# Differentiated versus crypt-like mouse intestinal organoids (1 to 267 of 1875)

Mouse Lgr5+ intestinal stem cell organoids were grown for three days in one of two media. The crypt-like medium held EGF, Noggin, full R-spondin and the Wnt activator CHIR99021. The differentiation medium held EGF and Noggin, a lower R-spondin dose, and IWP-2, which blocks Wnt secretion. Withdrawing Wnt signal pushes organoids towards enterocyte-like and other mature epithelial fates, so the comparison models movement along the crypt–villus axis.

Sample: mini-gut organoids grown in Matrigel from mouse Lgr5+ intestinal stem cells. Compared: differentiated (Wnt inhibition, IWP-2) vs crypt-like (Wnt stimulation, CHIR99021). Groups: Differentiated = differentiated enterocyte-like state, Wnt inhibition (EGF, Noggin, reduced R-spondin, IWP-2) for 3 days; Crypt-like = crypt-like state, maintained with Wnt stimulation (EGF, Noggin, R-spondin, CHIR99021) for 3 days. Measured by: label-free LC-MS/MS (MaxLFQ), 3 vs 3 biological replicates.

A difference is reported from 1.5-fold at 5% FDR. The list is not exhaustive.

Of 4550 proteins tested, 1007 were higher and 868 lower in “Differentiated” than in “Crypt-like”.

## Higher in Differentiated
Reg1 (Lithostathine-1) [P43137]: 10000×, 3/3 agree; Cyp2c40 (Cytochrome P450 2C40) [P56657]: 2300×, 3/3 agree; Ace2 (Angiotensin-converting enzyme 2) [Q8R0I0]: 1400×, 3/3 agree; Rdh7 (Retinol dehydrogenase 7) [O88451]: 1400×, 3/3 agree; Cyp2d26 (Cytochrome P450 2D26) [Q8CIM7]: 1100×, 3/3 agree; Enpep (Glutamyl aminopeptidase) [P16406]: 830×, 3/3 agree; Cyp3a11 (Cytochrome P450 3A11) [Q64459]: 750×, 3/3 agree; Smim24 (Small integral membrane protein 24) [Q0VG18]: 720×, 3/3 agree; Scin (Scinderin) [Q60604]: 580×, 3/3 agree; Slc3a1 (Amino acid transporter heavy chain SLC3A1) [Q91WV7]: 310×, 3/3 agree; Aoc1 (Diamine oxidase [copper-containing]) [Q8JZQ5]: 270×, 3/3 agree; Ugt2b17 (UDP-glucuronosyltransferase 2B17) [P17717]: 190×, 3/3 agree; Cyp3a25 (Cytochrome P450 3A25) [O09158]: 180×, 3/3 agree; Dhrs11 (Dehydrogenase/reductase SDR family member 11) [Q3U0B3]: 180×, 3/3 agree; Khk (Ketohexokinase) [P97328]: 160×, 3/3 agree; Asah2 (Neutral ceramidase) [Q9JHE3]: 160×, 3/3 agree; Arg2 (Arginase-2, mitochondrial) [O08691]: 140×, 3/3 agree; Ces1d (Carboxylesterase 1D) [Q8VCT4]: 130×, 3/3 agree; Slc27a2 (Long-chain fatty acid transport protein 2) [O35488]: 130×, 3/3 agree; Slc26a6 (Solute carrier family 26 member 6) [Q8CIW6]: 120×, 3/3 agree; Mep1b (Meprin A subunit beta) [Q61847]: 110×, 3/3 agree; Zg16 (Zymogen granule membrane protein 16) [Q8K0C5]: 110×, 3/3 agree; Mme (Neprilysin) [Q61391]: 110×, 3/3 agree; Pbld2 (Phenazine biosynthesis-like domain-containing protein 2) [Q9CXN7]: 110×, 3/3 agree; Clic5 (Chloride intracellular channel protein 5) [Q8BXK9]: 85×, 3/3 agree; Bche (Cholinesterase) [Q03311]: 74×, 3/3 agree; Iyd (Iodotyrosine deiodinase 1) [Q9DCX8]: 63×, 3/3 agree; Npc1l1 (NPC1-like intracellular cholesterol transporter 1) [Q6T3U4]: 56×, 3/3 agree; Dmbt1 (Scavenger receptor cysteine-rich domain-containing protein DMBT1) [Q60997]: 49×, 3/3 agree; Bcas1 (Breast carcinoma-amplified sequence 1 homolog) [Q80YN3]: 49×, 3/3 agree.
Fabp1 (Fatty acid-binding protein, liver) [P12710]: 42×, 3/3 agree; Slc2a2 (Solute carrier family 2, facilitated glucose transporter member 2) [P14246]: 39×, 3/3 agree; Adh1 (Alcohol dehydrogenase 1) [P00329]: 38×, 3/3 agree; Slc5a1 (Sodium/glucose cotransporter 1) [Q8C3K6]: 38×, 3/3 agree; Fbp1 (Fructose-1,6-bisphosphatase 1) [Q9QXD6]: 38×, 3/3 agree; Abcg5 (ATP-binding cassette sub-family G member 5) [Q99PE8]: 38×, 3/3 agree; Rbp2 (Retinol-binding protein 2) [Q08652]: 37×, 3/3 agree; Aldh1a1 (Aldehyde dehydrogenase 1A1) [P24549]: 37×, 3/3 agree; Ces1f (Carboxylesterase 1F) [Q91WU0]: 36×, 3/3 agree; Clca1 (Calcium-activated chloride channel regulator 1) [Q9D7Z6]: 35×, 3/3 agree; Fmo5 (Flavin-containing monooxygenase 5) [P97872]: 34×, 3/3 agree; Muc2 (Mucin-2) [Q80Z19]: 34×, 3/3 agree; Cyp4b1 (Cytochrome P450 4B1) [Q64462]: 33×, 3/3 agree; Ephx2 (Bifunctional epoxide hydrolase 2) [P34914]: 33×, 3/3 agree; Glod5 (Glyoxalase domain-containing protein 5) [Q9D8I3]: 33×, 3/3 agree; Cyp4v2 (Cytochrome P450 4V2) [Q9DBW0]: 32×, 3/3 agree; Papss2 (Bifunctional 3'-phosphoadenosine 5'-phosphosulfate synthase 2) [O88428]: 32×, 3/3 agree; Acaa1b (3-ketoacyl-CoA thiolase B, peroxisomal) [Q8VCH0]: 32×, 3/3 agree; Tm6sf2 (Transmembrane 6 superfamily member 2) [Q8R1J1]: 31×, 3/3 agree; Dpyd (Dihydropyrimidine dehydrogenase [NADP(+)]) [Q8CHR6]: 31×, 3/3 agree; Sult1d1 (Sulfotransferase 1 family member D1) [Q3UZZ6]: 30×, 3/3 agree; Abat (4-aminobutyrate aminotransferase, mitochondrial) [P61922]: 29×, 3/3 agree; St3gal4 (CMP-N-acetylneuraminate-beta-galactosamide-alpha-2,3-sialyltransferase 4) [Q91Y74]: 29×, 3/3 agree; Shpk (Sedoheptulokinase) [Q9D5J6]: 28×, 3/3 agree; Cobl (Protein cordon-bleu) [Q5NBX1]: 28×, 3/3 agree; S100g (Protein S100-G) [P97816]: 27×, 3/3 agree; Mt2 (Metallothionein-2) [P02798]: 27×, 3/3 agree; Sult1b1 (Sulfotransferase 1B1) [Q9QWG7]: 27×, 3/3 agree; Nrap (Nebulin-related-anchoring protein) [Q80XB4]: 27×, 3/3 agree; Maob (Amine oxidase [flavin-containing] B) [Q8BW75]: 27×, 3/3 agree.
Fabp2 (Fatty acid-binding protein, intestinal) [P55050]: 26×, 3/3 agree; Gda (Guanine deaminase) [Q9R111]: 25×, 3/3 agree; Gip (Gastric inhibitory polypeptide) [P48756]: 25×, 3/3 agree; Aldob (Fructose-bisphosphate aldolase B) [Q91Y97]: 24×, 3/3 agree; Xdh (Xanthine dehydrogenase/oxidase) [Q00519]: 24×, 3/3 agree; Pxmp4 (Peroxisomal membrane protein 4) [Q9JJW0]: 23×, 3/3 agree; Cyp2b10 (Cytochrome P450 2B10) [P12791]: 22×, 3/3 agree; Mt1 (Metallothionein-1) [P02802]: 22×, 3/3 agree; Pfkfb4 (6-phosphofructo-2-kinase/fructose-2,6-bisphosphatase 4) [Q6DTY7]: 22×, 3/3 agree; Cyp4f14 (Leukotriene-B4 omega-hydroxylase 3) [Q9EP75]: 21×, 3/3 agree; Tm4sf20 (Transmembrane 4 L6 family member 20) [Q9CQY8]: 20×, 3/3 agree; Btnl1 (Butyrophilin-like protein 1) [Q7TST0]: 19×, 3/3 agree; Abcc2 (ATP-binding cassette sub-family C member 2) [Q8VI47]: 18×, 3/3 agree; Ugt1a1 (UDP-glucuronosyltransferase 1A1) [Q63886]: 17×, 3/3 agree; Ces2a (Pyrethroid hydrolase Ces2a) [Q8QZR3]: 15×, 3/3 agree; Pnliprp2 (Pancreatic lipase-related protein 2) [P17892]: 15×, 3/3 agree; Naip1 (Baculoviral IAP repeat-containing protein 1a) [Q9QWK5]: 15×, 3/3 agree; Gstm6 (Glutathione S-transferase Mu 6) [O35660]: 14×, 3/3 agree; Cfb (Complement factor B) [P04186]: 14×, 3/3 agree; Ugt1a9/Ugt1a2 (UDP-glucuronosyltransferase 1A9) [Q62452]: 14×, 3/3 agree; Cda (Cytidine deaminase) [P56389]: 13×, 3/3 agree; Cyp3a13 (Cytochrome P450 3A13) [Q64464]: 13×, 3/3 agree; Aldh1a7 (Aldehyde dehydrogenase, cytosolic 1) [O35945]: 13×, 3/3 agree; Ces1e (Carboxylesterase 1E) [Q64176]: 13×, 3/3 agree; B3gnt7 (UDP-GlcNAc:betaGal beta-1,3-N-acetylglucosaminyltransferase 7) [Q8K0J2]: 13×, 3/3 agree; Tkfc (Triokinase/FMN cyclase) [Q8VC30]: 13×, 3/3 agree; Acot4 (Peroxisomal succinyl-coenzyme A thioesterase) [Q8BWN8]: 13×, 3/3 agree; Crat (Carnitine O-acetyltransferase) [P47934]: 13×, 3/3 agree; Gstm3 (Glutathione S-transferase Mu 3) [P19639]: 12×, 3/3 agree; Anpep (Aminopeptidase N) [P97449]: 12×, 3/3 agree.
Abcg2 (Broad substrate specificity ATP-binding cassette transporter ABCG2) [Q7TMS5]: 12×, 3/3 agree; Lipe (Hormone-sensitive lipase) [P54310]: 12×, 3/3 agree; Cmbl (Carboxymethylenebutenolidase homolog) [Q8R1G2]: 12×, 3/3 agree; Dgat1 (Diacylglycerol O-acyltransferase 1) [Q9Z2A7]: 11×, 3/3 agree; Clrn3 (Clarin-3) [Q8BHH8]: 11×, 3/3 agree; Maoa (Amine oxidase [flavin-containing] A) [Q64133]: 11×, 3/3 agree; Gpat3 (Glycerol-3-phosphate acyltransferase 3) [Q8C0N2]: 11×, 3/3 agree.

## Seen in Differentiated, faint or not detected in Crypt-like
Adh4 (All-trans-retinol dehydrogenase [NAD(+)] ADH4) [Q9QYY9]: 3/3 replicates; Reg3g (Regenerating islet-derived protein 3-gamma) [O09049]: 3/3 replicates; Slc6a20a/Slc6a20b (Sodium- and chloride-dependent transporter XTRP3A) [Q8VDB9]: 3/3 replicates; Ace (Angiotensin-converting enzyme) [P09470]: 3/3 replicates; Lrrc19 (Leucine-rich repeat-containing protein 19) [Q8BZT5]: 3/3 replicates; Ggt1 (Glutathione hydrolase 1 proenzyme) [Q60928]: 3/3 replicates; Cd36 (Platelet glycoprotein 4) [Q08857]: 3/3 replicates; Slc15a1 (Solute carrier family 15 member 1) [Q9JIP7]: 3/3 replicates; Dpep1 (Dipeptidase 1) [P31428]: 3/3 replicates; Rbm12b2/Rbm12b1 (RNA-binding protein 12B-B) [Q66JV4]: 3/3 replicates; Slc2a5 (Solute carrier family 2, facilitated glucose transporter member 5) [Q9WV38]: 3/3 replicates; Tmc5 (Transmembrane channel-like protein 5) [Q32NZ6]: 3/3 replicates; Dclk1 (Serine/threonine-protein kinase DCLK1) [Q9JLM8]: 3/3 replicates; Enpp3 (Ectonucleotide pyrophosphatase/phosphodiesterase family member 3) [Q6DYE8]: 3/3 replicates; Abcg8 (ATP-binding cassette sub-family G member 8) [Q9DBM0]: 3/3 replicates.
Lrrc57 (Leucine-rich repeat-containing protein 57) [Q9D1G5]: 3/3 replicates; Abcd1 (ATP-binding cassette sub-family D member 1) [P48410]: 3/3 replicates; Guca2b (Guanylate cyclase activator 2B) [O09051]: 3/3 replicates; H2-T3 (H-2 class I histocompatibility antigen, TLA(B) alpha chain) [P14432]: 3/3 replicates; Slc26a3 (Chloride anion exchanger) [Q9WVC8]: 3/3 replicates; Chst4 (Carbohydrate sulfotransferase 4) [Q9R1I1]: 3/3 replicates; Spink1 (Serine protease inhibitor Kazal-type 1) [P09036]: 3/3 replicates; Gal3st2 (Galactose-3-O-sulfotransferase 2) [Q6XQH0]: 3/3 replicates; Nherf4 (Na(+)/H(+) exchange regulatory cofactor NHE-RF4) [Q99MJ6]: 3/3 replicates; Gtpbp8 (GTP-binding protein 8) [Q9CY28]: 3/3 replicates; Gbe1 (1,4-alpha-glucan-branching enzyme) [Q9D6Y9]: 3/3 replicates; Slc7a8 (Large neutral amino acids transporter small subunit 2) [Q9QXW9]: 3/3 replicates; Pcsk5 (Proprotein convertase subtilisin/kexin type 5) [Q04592]: 3/3 replicates; Pck1 (Phosphoenolpyruvate carboxykinase, cytosolic [GTP]) [Q9Z2V4]: 3/3 replicates; Kctd12 (BTB/POZ domain-containing protein KCTD12) [Q6WVG3]: 3/3 replicates.
Xpnpep2 (Xaa-Pro aminopeptidase 2) [B1AVD1]: 3/3 replicates; Tlk2/Tlk1 (Serine/threonine-protein kinase tousled-like 2) [O55047]: 3/3 replicates; Gpcpd1 (Glycerophosphocholine phosphodiesterase GPCPD1) [Q8C0L9]: 3/3 replicates; Nat8f1/Nat8/Nat8b-ps/… (N-acetyltransferase 8F1) [Q9JIZ0]: 3/3 replicates.

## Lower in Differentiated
Sorbs2 (Sorbin and SH3 domain-containing protein 2) [Q3UTJ2]: 78×, 3/3 agree; Ifitm3 (Interferon-induced transmembrane protein 3) [Q9CQW9]: 34×, 3/3 agree; Cd44 (CD44 antigen) [P15379]: 17×, 3/3 agree; Marcksl1 (MARCKS-related protein) [P28667]: 16×, 3/3 agree; Aurkb (Aurora kinase B) [O70126]: 15×, 2/2 agree; Ube2c (Ubiquitin-conjugating enzyme E2 C) [Q9D1C1]: 13×, 3/3 agree; Thbs1 (Thrombospondin-1) [P35441]: 13×, 2/2 agree; Cdk6 (Cyclin-dependent kinase 6) [Q64261]: 13×, 3/3 agree; Hells (Lymphocyte-specific helicase) [Q60848]: 12×, 3/3 agree; Slc1a4 (Neutral amino acid transporter A) [O35874]: 12×, 3/3 agree; Basp1 (Brain acid soluble protein 1) [Q91XV3]: 10×, 3/3 agree; Pla2g4a (Cytosolic phospholipase A2) [P47713]: 9.8×, 3/3 agree; Far1 (Fatty acyl-CoA reductase 1) [Q922J9]: 9.4×, 3/3 agree; Anxa1 (Annexin A1) [P10107]: 8.9×, 3/3 agree; Myof (Myoferlin) [Q69ZN7]: 8.7×, 3/3 agree; Utp14a (U3 small nucleolar RNA-associated protein 14 homolog A) [Q640M1]: 8.2×, 3/3 agree; Itgb6 (Integrin beta-6) [Q9Z0T9]: 8.1×, 3/3 agree; Rpf2 (Ribosome production factor 2 homolog) [Q9JJ80]: 8×, 3/3 agree; Uhrf1 (E3 ubiquitin-protein ligase UHRF1) [Q8VDF2]: 7.8×, 3/3 agree; Rfc1 (Replication factor C subunit 1) [P35601]: 7.7×, 3/3 agree; Elovl5 (Very long chain fatty acid elongase 5) [Q8BHI7]: 7.5×, 3/3 agree; Ppan (Suppressor of SWI4 1 homolog) [Q91YU8]: 7.5×, 3/3 agree; Ephb3 (Ephrin type-B receptor 3) [P54754]: 7.3×, 3/3 agree.
Wdr46 (WD repeat-containing protein 46) [Q9Z0H1]: 7×, 3/3 agree; Plk1 (Serine/threonine-protein kinase PLK1) [Q07832]: 6.9×, 3/3 agree; Slc7a5 (Large neutral amino acids transporter small subunit 1) [Q9Z127]: 6.9×, 3/3 agree; Cyba (Cytochrome b-245 light chain) [Q61462]: 6.8×, 3/3 agree; Pno1 (RNA-binding protein PNO1) [Q9CPS7]: 6.5×, 3/3 agree; Utp3 (Something about silencing protein 10) [Q9JI13]: 6.5×, 3/3 agree; Rif1 (Telomere-associated protein RIF1) [Q6PR54]: 6.4×, 3/3 agree; Aatf (Protein AATF) [Q9JKX4]: 6.4×, 3/3 agree; Ehf (ETS homologous factor) [O70273]: 6.4×, 2/2 agree; Chaf1b (Chromatin assembly factor 1 subunit B) [Q9D0N7]: 6.4×, 3/3 agree; Apobec3 (DNA dC->dU-editing enzyme APOBEC-3) [Q99J72]: 6.2×, 3/3 agree; Slc38a1 (Sodium-coupled neutral amino acid symporter 1) [Q8K2P7]: 6.1×, 3/3 agree; Cd81 (CD81 antigen) [P35762]: 6.1×, 3/3 agree; Ddx51 (ATP-dependent RNA helicase DDX51) [Q6P9R1]: 6×, 3/3 agree; Rrs1 (Ribosome biogenesis regulatory protein homolog) [Q9CYH6]: 6×, 3/3 agree; Sh3pxd2b (SH3 and PX domain-containing protein 2B) [A2AAY5]: 5.9×, 3/3 agree; Kif2c (Kinesin-like protein KIF2C) [Q922S8]: 5.9×, 3/3 agree; Endod1 (Endonuclease domain-containing 1 protein) [Q8C522]: 5.8×, 3/3 agree; Mki67 (Proliferation marker protein Ki-67) [E9PVX6]: 5.7×, 3/3 agree; Plekhg3 (Pleckstrin homology domain-containing family G member 3) [Q4VAC9]: 5.6×, 3/3 agree; Hopx (Homeodomain-only protein) [Q8R1H0]: 5.6×, 3/3 agree; Dnttip2 (Deoxynucleotidyltransferase terminal-interacting protein 2) [Q8R2M2]: 5.5×, 3/3 agree; Lpcat4 (Lysophospholipid acyltransferase LPCAT4) [Q6NVG1]: 5.5×, 3/3 agree.
Slfn9 (Schlafen family member 9) [B1ARD6]: 5.4×, 3/3 agree; Rrp1b (Ribosomal RNA processing protein 1 homolog B) [Q91YK2]: 5.4×, 3/3 agree; Csrp2 (Cysteine and glycine-rich protein 2) [P97314]: 5.4×, 3/3 agree; Rrm1 (Ribonucleoside-diphosphate reductase large subunit) [P07742]: 5.4×, 3/3 agree; Rrm2 (Ribonucleoside-diphosphate reductase subunit M2) [P11157]: 5.3×, 3/3 agree; Gnl2 (Nucleolar GTP-binding protein 2) [Q99LH1]: 5.3×, 3/3 agree; Epha2 (Ephrin type-A receptor 2) [Q03145]: 5.3×, 3/3 agree; Slc12a2 (Solute carrier family 12 member 2) [P55012]: 5.2×, 3/3 agree; Cnn3 (Calponin-3) [Q9DAW9]: 5.2×, 3/3 agree; Ddx52 (Probable ATP-dependent RNA helicase DDX52) [Q8K301]: 5.2×, 3/3 agree; Baiap2 (BAR/IMD domain-containing adapter protein 2) [Q8BKX1]: 5.2×, 3/3 agree; Suz12 (Polycomb protein Suz12) [Q80U70]: 5.2×, 3/3 agree; Krr1 (KRR1 small subunit processome component homolog) [Q8BGA5]: 5.1×, 3/3 agree; Itgav (Integrin alpha-V) [P43406]: 5.1×, 3/3 agree; Cwh43 (PGAP2-interacting protein) [Q91YL7]: 5.1×, 3/3 agree; Cldn4 (Claudin-4) [O35054]: 5.1×, 3/3 agree; Pclaf (PCNA-associated factor) [Q9CQX4]: 5.1×, 2/2 agree; Cdk4 (Cyclin-dependent kinase 4) [P30285]: 5×, 3/3 agree; Baz1a (Bromodomain adjacent to zinc finger domain protein 1A) [O88379]: 4.9×, 3/3 agree; Fads2 (Acyl-CoA 6-desaturase) [Q9Z0R9]: 4.9×, 3/3 agree; Soat1 (Sterol O-acyltransferase 1) [Q61263]: 4.9×, 3/3 agree; Kifc1 (Kinesin-like protein KIFC1) [Q9QWT9]: 4.8×, 3/3 agree; Top2a (DNA topoisomerase 2-alpha) [Q01320]: 4.8×, 3/3 agree.
Mdc1 (Mediator of DNA damage checkpoint protein 1) [Q5PSV9]: 4.8×, 2/2 agree; Prim2 (DNA primase large subunit) [P33610]: 4.8×, 3/3 agree; Ephb2 (Ephrin type-B receptor 2) [P54763]: 4.8×, 3/3 agree; Impdh1 (Inosine-5'-monophosphate dehydrogenase 1) [P50096]: 4.7×, 2/2 agree; Rbm28 (RNA-binding protein 28) [Q8CGC6]: 4.6×, 3/3 agree; Rrp15 (RRP15-like protein) [Q9CYX7]: 4.6×, 3/3 agree; Inf2 (Inverted formin-2) [Q0GNC1]: 4.5×, 3/3 agree; Isg20l2 (Interferon-stimulated 20 kDa exonuclease-like 2) [Q3U1G5]: 4.5×, 3/3 agree; Usp38 (Ubiquitin carboxyl-terminal hydrolase 38) [Q8BW70]: 4.5×, 3/3 agree; Ddx10 (Probable ATP-dependent RNA helicase DDX10) [Q80Y44]: 4.5×, 3/3 agree; Nol10 (Nucleolar protein 10) [Q5RJG1]: 4.4×, 3/3 agree; Dock11 (Dedicator of cytokinesis protein 11) [A2AF47]: 4.4×, 3/3 agree; Ntmt1 (N-terminal Xaa-Pro-Lys N-methyltransferase 1) [Q8R2U4]: 4.4×, 3/3 agree; Wdr75 (WD repeat-containing protein 75) [Q3U821]: 4.4×, 3/3 agree; Ftsj3 (pre-rRNA 2'-O-ribose RNA methyltransferase FTSJ3) [Q9DBE9]: 4.4×, 3/3 agree; Wls (Protein wntless homolog) [Q6DID7]: 4.3×, 2/2 agree; Dcaf13 (DDB1- and CUL4-associated factor 13) [Q6PAC3]: 4.3×, 3/3 agree; Kri1 (Protein KRI1 homolog) [Q8VDQ9]: 4.3×, 3/3 agree; Ncaph (Condensin complex subunit 2) [Q8C156]: 4.3×, 3/3 agree; Phf6 (PHD finger protein 6) [Q9D4J7]: 4.2×, 3/3 agree; Lig1 (DNA ligase 1) [P37913]: 4.2×, 3/3 agree; Cdk1 (Cyclin-dependent kinase 1) [P11440]: 4.2×, 3/3 agree; Pbk (Lymphokine-activated killer T-cell-originated protein kinase) [Q9JJ78]: 4.2×, 3/3 agree.
Spout1 (28S rRNA (uridine-N(3))-methyltransferase) [Q3UHX9]: 4.2×, 3/3 agree; Impdh2 (Inosine-5'-monophosphate dehydrogenase 2) [P24547]: 4.2×, 3/3 agree; Utp18 (U3 small nucleolar RNA-associated protein 18 homolog) [Q5SSI6]: 4.1×, 3/3 agree; Imp4 (U3 small nucleolar ribonucleoprotein protein IMP4) [Q8VHZ7]: 4.1×, 3/3 agree; Nop14 (Nucleolar protein 14) [Q8R3N1]: 4.1×, 3/3 agree.

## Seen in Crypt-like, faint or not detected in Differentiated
Ect2 (Protein ECT2) [Q07139]: 3/3 replicates; Tex30 (Testis-expressed protein 30) [Q3TUU5]: 3/3 replicates; Pole (DNA polymerase epsilon catalytic subunit A) [Q9WVF7]: 3/3 replicates; Kif22 (Kinesin-like protein KIF22) [Q3V300]: 3/3 replicates; Zc3h13 (Zinc finger CCCH domain-containing protein 13) [E9Q784]: 3/3 replicates; Fsaf1 (40S small subunit processome assembly factor 1) [Q8CIL4]: 3/3 replicates; Arhgef10l (Rho guanine nucleotide exchange factor 10-like protein) [A2AWP8]: 3/3 replicates; F3 (Tissue factor) [P20352]: 3/3 replicates; Afap1l1 (Actin filament-associated protein 1-like 1) [Q8BZI0]: 3/3 replicates; Ascc2 (Activating signal cointegrator 1 complex subunit 2) [Q91WR3]: 3/3 replicates; Q8R3Y5 (Uncharacterized protein C19orf47 homolog): 3/3 replicates; Ssbp3 (Single-stranded DNA-binding protein 3) [Q9D032]: 3/3 replicates; Dhx33 (ATP-dependent RNA helicase DHX33) [Q80VY9]: 3/3 replicates; Tubb6 (Tubulin beta-6 chain) [Q922F4]: 3/3 replicates; Foxa1/Foxa3 (Hepatocyte nuclear factor 3-alpha) [P35582]: 3/3 replicates.
Ppp1r13l (RelA-associated inhibitor) [Q5I1X5]: 3/3 replicates; Lzts2 (Leucine zipper putative tumor suppressor 2) [Q91YU6]: 3/3 replicates; Cdc20 (Cell division cycle protein 20 homolog) [Q9JJ66]: 3/3 replicates; Rbpms (RNA-binding protein with multiple splicing) [Q9WVB0]: 3/3 replicates; Hmbox1 (Homeobox-containing protein 1) [Q8BJA3]: 3/3 replicates; Cip2a (Protein CIP2A) [Q8BWY9]: 3/3 replicates; Tyw1 (S-adenosyl-L-methionine-dependent tRNA 4-demethylwyosine synthase TYW1) [Q8BJM7]: 3/3 replicates; Kif20b (Kinesin-like protein KIF20B) [Q80WE4]: 3/3 replicates; Cep170b (Centrosomal protein of 170 kDa protein B) [Q80U49]: 3/3 replicates; Zmat3 (Zinc finger matrin-type protein 3) [O54836]: 3/3 replicates; Mpg (DNA-3-methyladenine glycosylase) [Q04841]: 3/3 replicates; Pwwp3a (PWWP domain-containing DNA repair factor 3A) [Q6DID5]: 3/3 replicates; Zcchc7 (Zinc finger CCHC domain-containing protein 7) [B1AX39]: 3/3 replicates; Eml3 (Echinoderm microtubule-associated protein-like 3) [Q8VC03]: 3/3 replicates; Chek1 (Serine/threonine-protein kinase Chk1) [O35280]: 3/3 replicates.
Lrig1 (Leucine-rich repeats and immunoglobulin-like domains protein 1) [P70193]: 3/3 replicates; Haus5 (HAUS augmin-like complex subunit 5) [Q9D786]: 3/3 replicates; Cdc27 (Cell division cycle protein 27 homolog) [A2A6Q5]: 3/3 replicates; Sorcs2 (VPS10 domain-containing receptor SorCS2) [Q9EPR5]: 3/3 replicates; Mbd1 (Methyl-CpG-binding domain protein 1) [Q9Z2E2]: 3/3 replicates; Shroom3 (Protein Shroom3) [Q9QXN0]: 3/3 replicates; Sh3bp4 (SH3 domain-binding protein 4) [Q921I6]: 3/3 replicates; Lgalsl (Galectin-related protein) [Q8VED9]: 3/3 replicates; Timeless (Protein timeless homolog) [Q9R1X4]: 3/3 replicates.

Higher in the differentiated organoids are brush-border peptidases and transporters typical of villus enterocytes, including Ace2, Enpep, Mme, Mep1b, Slc3a1, Slc15a1 and Npc1l1, together with drug-metabolising cytochromes P450. Lower are mitotic and DNA-replication proteins (Aurkb, Plk1, Ube2c, Uhrf1), ribosome-biogenesis factors and the crypt markers Cd44 and Ephb3. The two media differ in R-spondin dose as well as in Wnt activator versus inhibitor, so not every change can be pinned to a single factor.